Title: mntH Divalent metal cation transporter MntH in Staphylococcus aureus

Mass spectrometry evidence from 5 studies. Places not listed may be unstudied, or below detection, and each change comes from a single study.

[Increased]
ciprofloxacin-resistant Staphylococcus aureus (strain NCTC 8325 background) vs ciprofloxacin-sensitive Staphylococcus aureus (strain NCTC 8325 background) | ciprofloxacin-resistant vs ciprofloxacin-sensitive strain, both in TSB medium | 6.4-fold (n=3)
Staphylococcus aureus USA300 JE2 cultures in BHI broth | cefazolin (16 µg/mL) vs untreated | 2-fold (n=3)

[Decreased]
S. aureus Newman cultured in TSB | crizotinib (0.5x MIC, 2 h) vs untreated | 3.4-fold (n=3)

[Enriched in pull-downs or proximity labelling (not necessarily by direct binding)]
Staphylococcus aureus USA300 Lac (JE2) cells, UV-irradiated, biotin-clicked and streptavidin-enriched | 3 µM L15 probe vs DMSO | 2.2-fold (n=4)
Staphylococcus aureus USA300 Lac (JE2) cells, UV-irradiated, biotin-clicked and streptavidin-enriched | 6 µM L15 probe vs DMSO | 2-fold (n=4)

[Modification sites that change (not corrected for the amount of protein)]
T20 phosphorylation (Q2G2G3): Staphylococcus aureus NCTC 8325 cells | stp deletion vs wild type, both at pH 5.5 | 97-fold higher (n=4)
T8 phosphorylation (Q2G2G3): Staphylococcus aureus cultures exposed to acidic DMEM | stp deletion vs wild type | 34-fold higher (n=4)
T8 phosphorylation (Q2G2G3): Staphylococcus aureus NCTC 8325 cells | stp deletion vs wild type, both at pH 5.5 | 39-fold higher (n=4)